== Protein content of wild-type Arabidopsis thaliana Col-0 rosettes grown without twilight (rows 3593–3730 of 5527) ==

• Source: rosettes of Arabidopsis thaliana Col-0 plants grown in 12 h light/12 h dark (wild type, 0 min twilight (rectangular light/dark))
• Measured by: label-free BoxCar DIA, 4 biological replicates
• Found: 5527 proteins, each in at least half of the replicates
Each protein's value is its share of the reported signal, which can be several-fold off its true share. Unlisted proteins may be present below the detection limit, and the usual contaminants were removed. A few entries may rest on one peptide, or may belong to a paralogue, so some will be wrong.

{"gene_or_accession": "At1g09150", "protein_name": "pseudouridine synthase and archaeosine transglycosylase (PUA) domain-containing protein", "share (ppm)": 11, "found_in": "4/4"}
{"gene_or_accession": "LRX5", "protein_name": "Leucine-rich repeat extensin-like protein 5", "share (ppm)": 11, "found_in": "4/4"}
{"gene_or_accession": "AT5G15270", "protein_name": "RNA-binding KH domain-containing protein", "share (ppm)": 11, "found_in": "4/4"}
{"gene_or_accession": "LON1", "protein_name": "Lon protease homolog 1, mitochondrial", "share (ppm)": 11, "found_in": "4/4"}
{"gene_or_accession": "At4g00750", "protein_name": "Probable methyltransferase PMT15", "share (ppm)": 11, "found_in": "4/4"}
{"gene_or_accession": "At1g73940", "protein_name": "tumor necrosis factor receptor family protein", "share (ppm)": 11, "found_in": "4/4"}
{"gene_or_accession": "AT3G23570.1", "protein_name": "alpha/beta-Hydrolases superfamily protein", "share (ppm)": 11, "found_in": "4/4"}
{"gene_or_accession": "AT5G57960.1", "protein_name": "GTP-binding protein%2C HflX", "share (ppm)": 11, "found_in": "4/4"}
{"gene_or_accession": "ORP3C", "protein_name": "Oxysterol-binding protein-related protein 3C", "share (ppm)": 11, "found_in": "4/4"}
{"gene_or_accession": "At5g67150", "protein_name": "HXXXD-type acyl-transferase family protein", "share (ppm)": 11, "found_in": "4/4"}
{"gene_or_accession": "ACA1", "protein_name": "Alpha carbonic anhydrase 1, chloroplastic", "share (ppm)": 11, "found_in": "4/4"}
{"gene_or_accession": "RBG3", "protein_name": "Glycine-rich RNA-binding protein 3, mitochondrial", "share (ppm)": 11, "found_in": "4/4"}
{"gene_or_accession": "DRT100", "protein_name": "DNA damage-repair/toleration protein DRT100", "share (ppm)": 11, "found_in": "4/4"}
{"gene_or_accession": "AT3G28720", "protein_name": "transmembrane protein", "share (ppm)": 11, "found_in": "4/4"}
{"gene_or_accession": "XI-K", "protein_name": "Myosin-17", "share (ppm)": 11, "found_in": "4/4"}
{"gene_or_accession": "AT1G78915", "protein_name": "Tetratricopeptide repeat (TPR)-like superfamily protein", "share (ppm)": 11, "found_in": "4/4"}
{"gene_or_accession": "AT4G14000.1", "protein_name": "Putative methyltransferase family protein", "share (ppm)": 11, "found_in": "4/4"}
{"gene_or_accession": "PUX4", "protein_name": "Plant UBX domain-containing protein 4", "share (ppm)": 11, "found_in": "4/4"}
{"gene_or_accession": "KIN14I", "protein_name": "Kinesin-like protein KIN-14I", "share (ppm)": 11, "found_in": "3/4"}
{"gene_or_accession": "AT1G28680", "protein_name": "HXXXD-type acyl-transferase family protein", "share (ppm)": 11, "found_in": "4/4"}
{"gene_or_accession": "HCAR", "protein_name": "7-hydroxymethyl chlorophyll a reductase, chloroplastic", "share (ppm)": 11, "found_in": "4/4"}
{"gene_or_accession": "FLA18", "protein_name": "Fasciclin-like arabinogalactan protein 18", "share (ppm)": 11, "found_in": "4/4"}
{"gene_or_accession": "HIR1", "protein_name": "Hypersensitive-induced response protein 1", "share (ppm)": 11, "found_in": "4/4"}
{"gene_or_accession": "VPS18", "protein_name": "Vacuolar sorting protein 18", "share (ppm)": 11, "found_in": "4/4"}
{"gene_or_accession": "DSK2A", "protein_name": "Ubiquitin domain-containing protein DSK2a", "share (ppm)": 11, "found_in": "4/4"}
{"gene_or_accession": "At3g26560", "protein_name": "Probable pre-mRNA-splicing factor ATP-dependent RNA helicase DEAH5", "share (ppm)": 11, "found_in": "4/4"}
{"gene_or_accession": "TMN4", "protein_name": "Transmembrane 9 superfamily member 4", "share (ppm)": 11, "found_in": "4/4"}
{"gene_or_accession": "AT1G30470", "protein_name": "SIT4 phosphatase-associated family protein", "share (ppm)": 11, "found_in": "4/4"}
{"gene_or_accession": "AT4G16100.1", "protein_name": "heat shock protein%2C putative (DUF789)", "share (ppm)": 11, "found_in": "4/4"}
{"gene_or_accession": "AT4G29520.1", "protein_name": "nucleophosmin", "share (ppm)": 11, "found_in": "4/4"}
{"gene_or_accession": "NUDT20", "protein_name": "Nudix hydrolase 20, chloroplastic", "share (ppm)": 10, "found_in": "4/4"}
{"gene_or_accession": "MEBL", "protein_name": "Membrane protein of ER body-like protein", "share (ppm)": 10, "found_in": "4/4"}
{"gene_or_accession": "RPS2D", "protein_name": "Small ribosomal subunit protein uS5w", "share (ppm)": 10, "found_in": "2/4"}
{"gene_or_accession": "At1g52600", "protein_name": "Peptidase S24/S26A/S26B/S26C family protein", "share (ppm)": 10, "found_in": "4/4"}
{"gene_or_accession": "VAC14", "protein_name": "Protein VAC14 homolog", "share (ppm)": 10, "found_in": "4/4"}
{"gene_or_accession": "RABD2A", "protein_name": "Ras-related protein RABD2a", "share (ppm)": 10, "found_in": "4/4"}
{"gene_or_accession": "At2g40730", "protein_name": "kinase family with ARM repeat domain-containing protein", "share (ppm)": 10, "found_in": "4/4"}
{"gene_or_accession": "AT1G77930", "protein_name": "Chaperone DnaJ-domain superfamily protein", "share (ppm)": 10, "found_in": "4/4"}
{"gene_or_accession": "MTERF8", "protein_name": "Transcription termination factor MTERF8, chloroplastic", "share (ppm)": 10, "found_in": "4/4"}
{"gene_or_accession": "APR1", "protein_name": "5'-adenylylsulfate reductase 1, chloroplastic", "share (ppm)": 10, "found_in": "4/4"}
{"gene_or_accession": "At5g16150", "protein_name": "Plastidic glucose transporter 4", "share (ppm)": 10, "found_in": "4/4"}
{"gene_or_accession": "AT5G15802.1", "protein_name": "chaperone", "share (ppm)": 10, "found_in": "3/4"}
{"gene_or_accession": "PGDH2", "protein_name": "D-3-phosphoglycerate dehydrogenase 2, chloroplastic", "share (ppm)": 10, "found_in": "4/4"}
{"gene_or_accession": "HPD", "protein_name": "4-hydroxyphenylpyruvate dioxygenase", "share (ppm)": 10, "found_in": "4/4"}
{"gene_or_accession": "RPN2B", "protein_name": "26S proteasome non-ATPase regulatory subunit 1 homolog B", "share (ppm)": 10, "found_in": "4/4"}
{"gene_or_accession": "JAL33", "protein_name": "Jacalin-related lectin 33", "share (ppm)": 10, "found_in": "4/4"}
{"gene_or_accession": "YIP4B", "protein_name": "Protein YIP4b", "share (ppm)": 10, "found_in": "4/4"}
{"gene_or_accession": "CSP3", "protein_name": "Cold shock domain-containing protein 3", "share (ppm)": 10, "found_in": "4/4"}
{"gene_or_accession": "AT4G33180", "protein_name": "alpha/beta-Hydrolases superfamily protein", "share (ppm)": 10, "found_in": "3/4"}
{"gene_or_accession": "LTA3", "protein_name": "Dihydrolipoyllysine-residue acetyltransferase component 1 of pyruvate dehydrogenase complex, mitochondrial", "share (ppm)": 10, "found_in": "4/4"}
{"gene_or_accession": "At1g51730", "protein_name": "Ubiquitin-conjugating enzyme family protein", "share (ppm)": 10, "found_in": "4/4"}
{"gene_or_accession": "At5g38930", "protein_name": "Germin-like protein subfamily 1 member 10", "share (ppm)": 10, "found_in": "4/4"}
{"gene_or_accession": "EIF4G", "protein_name": "Eukaryotic translation initiation factor 4G", "share (ppm)": 10, "found_in": "4/4"}
{"gene_or_accession": "At4g13220", "protein_name": "transmembrane protein", "share (ppm)": 10, "found_in": "4/4"}
{"gene_or_accession": "At5g44320", "protein_name": "Eukaryotic translation initiation factor 3 subunit 7 (eIF-3)", "share (ppm)": 10, "found_in": "4/4"}
{"gene_or_accession": "CYP51G1", "protein_name": "Sterol 14-demethylase", "share (ppm)": 10, "found_in": "4/4"}
{"gene_or_accession": "HIC/KCS14", "protein_name": "3-ketoacyl-CoA synthase 13", "share (ppm)": 10, "found_in": "4/4"}
{"gene_or_accession": "AT5G15640", "protein_name": "Mitochondrial substrate carrier family protein", "share (ppm)": 10, "found_in": "4/4"}
{"gene_or_accession": "RRP5", "protein_name": "rRNA biogenesis protein RRP5", "share (ppm)": 10, "found_in": "4/4"}
{"gene_or_accession": "HVT1", "protein_name": "DExH-box ATP-dependent RNA helicase DExH6", "share (ppm)": 10, "found_in": "4/4"}
{"gene_or_accession": "SNX2A", "protein_name": "Sorting nexin 2A", "share (ppm)": 10, "found_in": "4/4"}
{"gene_or_accession": "At5g53140", "protein_name": "Probable protein phosphatase 2C 76", "share (ppm)": 10, "found_in": "4/4"}
{"gene_or_accession": "ISPD", "protein_name": "2-C-methyl-D-erythritol 4-phosphate cytidylyltransferase, chloroplastic", "share (ppm)": 10, "found_in": "4/4"}
{"gene_or_accession": "TOPP2", "protein_name": "Serine/threonine-protein phosphatase PP1 isozyme 2", "share (ppm)": 10, "found_in": "4/4"}
{"gene_or_accession": "HDT3", "protein_name": "Histone deacetylase HDT3", "share (ppm)": 10, "found_in": "4/4"}
{"gene_or_accession": "PATL5", "protein_name": "Patellin-5", "share (ppm)": 10, "found_in": "4/4"}
{"gene_or_accession": "CALS10", "protein_name": "Callose synthase 10", "share (ppm)": 10, "found_in": "4/4"}
{"gene_or_accession": "RPS17D", "protein_name": "Small ribosomal subunit protein eS17w", "share (ppm)": 10, "found_in": "4/4"}
{"gene_or_accession": "At4g11175", "protein_name": "Translation initiation factor IF-1, chloroplastic", "share (ppm)": 10, "found_in": "4/4"}
{"gene_or_accession": "HSP90-1", "protein_name": "Heat shock protein 90-1", "share (ppm)": 10, "found_in": "4/4"}
{"gene_or_accession": "LESV", "protein_name": "Protein LIKE EARLY STARVATION, chloroplastic", "share (ppm)": 10, "found_in": "4/4"}
{"gene_or_accession": "SEC221", "protein_name": "25.3 kDa vesicle transport protein SEC22-1", "share (ppm)": 10, "found_in": "4/4"}
{"gene_or_accession": "PAL1", "protein_name": "Phenylalanine ammonia-lyase 1", "share (ppm)": 10, "found_in": "4/4"}
{"gene_or_accession": "CBSCBSPB3", "protein_name": "CBS domain-containing protein CBSCBSPB3", "share (ppm)": 10, "found_in": "4/4"}
{"gene_or_accession": "YSL6", "protein_name": "Probable metal-nicotianamine transporter YSL6", "share (ppm)": 10, "found_in": "4/4"}
{"gene_or_accession": "AT3G28760", "protein_name": "3-dehydroquinate synthase", "share (ppm)": 10, "found_in": "4/4"}
{"gene_or_accession": "AT1G24300", "protein_name": "GYF domain-containing protein", "share (ppm)": 10, "found_in": "4/4"}
{"gene_or_accession": "AT2G37020", "protein_name": "Translin family protein", "share (ppm)": 10, "found_in": "4/4"}
{"gene_or_accession": "EML3", "protein_name": "Protein EMSY-LIKE 3", "share (ppm)": 10, "found_in": "4/4"}
{"gene_or_accession": "AT3G07170", "protein_name": "Sterile alpha motif (SAM) domain-containing protein", "share (ppm)": 10, "found_in": "4/4"}
{"gene_or_accession": "PREP2", "protein_name": "Presequence protease 2, chloroplastic/mitochondrial", "share (ppm)": 10, "found_in": "4/4"}
{"gene_or_accession": "At2g34585", "protein_name": "transmembrane protein", "share (ppm)": 10, "found_in": "4/4"}
{"gene_or_accession": "At3g18790", "protein_name": "pre-mRNA-splicing factor ISY1-like protein", "share (ppm)": 10, "found_in": "4/4"}
{"gene_or_accession": "At1g26460", "protein_name": "Pentatricopeptide repeat-containing protein At1g26460, mitochondrial", "share (ppm)": 10, "found_in": "4/4"}
{"gene_or_accession": "SFP1", "protein_name": "Sugar transporter ERD6-like 17", "share (ppm)": 10, "found_in": "4/4"}
{"gene_or_accession": "ABCG7", "protein_name": "ABC transporter G family member 7", "share (ppm)": 10, "found_in": "4/4"}
{"gene_or_accession": "PDLP3", "protein_name": "Plasmodesmata-located protein 3", "share (ppm)": 10, "found_in": "4/4"}
{"gene_or_accession": "AAE14", "protein_name": "2-succinylbenzoate--CoA ligase, chloroplastic/peroxisomal", "share (ppm)": 10, "found_in": "4/4"}
{"gene_or_accession": "AT2G01755", "protein_name": "DUF7734 domain-containing protein", "share (ppm)": 10, "found_in": "4/4"}
{"gene_or_accession": "TOM2A", "protein_name": "Tobamovirus multiplication protein 2A", "share (ppm)": 10, "found_in": "4/4"}
{"gene_or_accession": "RPS17C", "protein_name": "Small ribosomal subunit protein eS17x", "share (ppm)": 10, "found_in": "4/4"}
{"gene_or_accession": "At1g75040", "protein_name": "Pathogenesis-related protein 5", "share (ppm)": 10, "found_in": "4/4"}
{"gene_or_accession": "WDL5", "protein_name": "Protein WVD2-like 5", "share (ppm)": 10, "found_in": "4/4"}
{"gene_or_accession": "At2g37990", "protein_name": "Ribosome biogenesis regulatory protein homolog", "share (ppm)": 9.9, "found_in": "4/4"}
{"gene_or_accession": "At1g31130", "protein_name": "polyadenylate-binding protein 1-B-binding protein", "share (ppm)": 9.9, "found_in": "4/4"}
{"gene_or_accession": "CCaP1", "protein_name": "Cytosolic calcium-binding protein 1", "share (ppm)": 9.9, "found_in": "4/4"}
{"gene_or_accession": "CRK2/CRK5", "protein_name": "CDPK-related kinase 2", "share (ppm)": 9.9, "found_in": "4/4"}
{"gene_or_accession": "KIN5A", "protein_name": "Kinesin-like protein KIN-5A", "share (ppm)": 9.9, "found_in": "4/4"}
{"gene_or_accession": "At5g55070", "protein_name": "Dihydrolipoyllysine-residue succinyltransferase component of 2-oxoglutarate dehydrogenase complex 1, mitochondrial", "share (ppm)": 9.9, "found_in": "4/4"}
{"gene_or_accession": "ARP7", "protein_name": "Actin-related protein 7", "share (ppm)": 9.9, "found_in": "4/4"}
{"gene_or_accession": "SWAP1", "protein_name": "SUPPRESSOR-OF-WHITE-APRICOT/SURP RNA-binding domain containing protein 1", "share (ppm)": 9.9, "found_in": "4/4"}
{"gene_or_accession": "AT1G30540", "protein_name": "Actin-like ATPase superfamily protein", "share (ppm)": 9.9, "found_in": "4/4"}
{"gene_or_accession": "AT5G64420.1", "protein_name": "DNA polymerase V family", "share (ppm)": 9.9, "found_in": "4/4"}
{"gene_or_accession": "NCBP", "protein_name": "Eukaryotic translation initiation factor NCBP", "share (ppm)": 9.9, "found_in": "4/4"}
{"gene_or_accession": "CYP72A15", "protein_name": "Cytochrome P450 72A15", "share (ppm)": 9.9, "found_in": "4/4"}
{"gene_or_accession": "P4H4", "protein_name": "Probable prolyl 4-hydroxylase 4", "share (ppm)": 9.9, "found_in": "4/4"}
{"gene_or_accession": "RPL7A", "protein_name": "Large ribosomal subunit protein uL30z", "share (ppm)": 9.9, "found_in": "4/4"}
{"gene_or_accession": "At5g38640", "protein_name": "NagB/RpiA/CoA transferase-like superfamily protein", "share (ppm)": 9.8, "found_in": "4/4"}
{"gene_or_accession": "AT1G02080", "protein_name": "transcription regulator", "share (ppm)": 9.8, "found_in": "4/4"}
{"gene_or_accession": "AT3G18035.1", "protein_name": "winged-helix DNA-binding transcription factor family protein", "share (ppm)": 9.8, "found_in": "4/4"}
{"gene_or_accession": "COG2", "protein_name": "Conserved oligomeric Golgi complex subunit 2", "share (ppm)": 9.8, "found_in": "4/4"}
{"gene_or_accession": "ENT1", "protein_name": "Equilibrative nucleotide transporter 1", "share (ppm)": 9.8, "found_in": "4/4"}
{"gene_or_accession": "At2g30105", "protein_name": "LRR repeats and ubiquitin-like domain-containing protein At2g30105", "share (ppm)": 9.8, "found_in": "4/4"}
{"gene_or_accession": "AT5G11720.1", "protein_name": "Glycosyl hydrolases family 31 protein", "share (ppm)": 9.8, "found_in": "4/4"}
{"gene_or_accession": "BSK2", "protein_name": "Serine/threonine-protein kinase BSK2", "share (ppm)": 9.8, "found_in": "4/4"}
{"gene_or_accession": "At5g02740", "protein_name": "Ribosomal protein S24e family protein", "share (ppm)": 9.8, "found_in": "4/4"}
{"gene_or_accession": "CER3", "protein_name": "Very-long-chain aldehyde decarbonylase CER3", "share (ppm)": 9.8, "found_in": "4/4"}
{"gene_or_accession": "AT5G66860.1", "protein_name": "Ribosomal protein L25/Gln-tRNA synthetase%2C anti-codon-binding domain-containing protein", "share (ppm)": 9.8, "found_in": "4/4"}
{"gene_or_accession": "GPX7", "protein_name": "Putative glutathione peroxidase 7, chloroplastic", "share (ppm)": 9.8, "found_in": "4/4"}
{"gene_or_accession": "FATA2", "protein_name": "Oleoyl-acyl carrier protein thioesterase 2, chloroplastic", "share (ppm)": 9.7, "found_in": "4/4"}
{"gene_or_accession": "AT1G09490", "protein_name": "NAD(P)-binding Rossmann-fold superfamily protein", "share (ppm)": 9.7, "found_in": "4/4"}
{"gene_or_accession": "EX2", "protein_name": "Protein EXECUTER 2, chloroplastic", "share (ppm)": 9.7, "found_in": "4/4"}
{"gene_or_accession": "ECH2", "protein_name": "Enoyl-CoA hydratase 2, peroxisomal", "share (ppm)": 9.7, "found_in": "3/4"}
{"gene_or_accession": "At5g58770", "protein_name": "Dehydrodolichyl diphosphate synthase 2", "share (ppm)": 9.7, "found_in": "4/4"}
{"gene_or_accession": "AAE13", "protein_name": "Malonate--CoA ligase", "share (ppm)": 9.7, "found_in": "4/4"}
{"gene_or_accession": "AT1G72640", "protein_name": "NAD(P)-binding Rossmann-fold superfamily protein", "share (ppm)": 9.7, "found_in": "4/4"}
{"gene_or_accession": "AT3G54200.1", "protein_name": "Late embryogenesis abundant (LEA) hydroxyproline-rich glycoprotein family", "share (ppm)": 9.7, "found_in": "4/4"}
{"gene_or_accession": "CYP71A22", "protein_name": "Cytochrome P450 71A22", "share (ppm)": 9.6, "found_in": "4/4"}
{"gene_or_accession": "At2g42230", "protein_name": "C-CAP/cofactor C-like domain-containing protein", "share (ppm)": 9.6, "found_in": "4/4"}
{"gene_or_accession": "At3g52610", "protein_name": "GATA zinc finger protein", "share (ppm)": 9.6, "found_in": "4/4"}
{"gene_or_accession": "PAL3", "protein_name": "Phenylalanine ammonia-lyase 3", "share (ppm)": 9.6, "found_in": "4/4"}
{"gene_or_accession": "At3g02220", "protein_name": "small acidic-like protein", "share (ppm)": 9.6, "found_in": "4/4"}
{"gene_or_accession": "SK2", "protein_name": "Shikimate kinase 2, chloroplastic", "share (ppm)": 9.6, "found_in": "4/4"}
{"gene_or_accession": "ZHD9", "protein_name": "Zinc-finger homeodomain protein 9", "share (ppm)": 9.6, "found_in": "4/4"}
{"gene_or_accession": "AT5G05520.1", "protein_name": "Outer membrane OMP85 family protein", "share (ppm)": 9.6, "found_in": "4/4"}
{"gene_or_accession": "DGP3", "protein_name": "DAR GTPase 3, chloroplastic", "share (ppm)": 9.5, "found_in": "4/4"}
{"gene_or_accession": "VPS41", "protein_name": "Vacuolar protein sorting-associated protein 41 homolog", "share (ppm)": 9.5, "found_in": "4/4"}
{"gene_or_accession": "LACS6", "protein_name": "Long chain acyl-CoA synthetase 6, peroxisomal", "share (ppm)": 9.5, "found_in": "4/4"}